Os05g0402900 Os05g0402900 protein in Oryza sativa

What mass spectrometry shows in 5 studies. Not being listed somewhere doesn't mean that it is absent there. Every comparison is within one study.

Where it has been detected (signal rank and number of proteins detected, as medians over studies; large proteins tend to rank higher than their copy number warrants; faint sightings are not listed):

• leaf; #2300 of 7500 (3 studies, 1100 to 2500)
• seedling; #2100 of 4200 (1 study)
• shoot; #2700 of 4300 (1 study)
• shoot (Oryza sativa with Rhizoctonia solani); #2800 of 4300 (1 study)
• seed; #4100 of 6000 (1 study)

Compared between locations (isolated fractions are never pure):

• seed vs leaf, in Oryza sativa: 6.5x lower (n=3)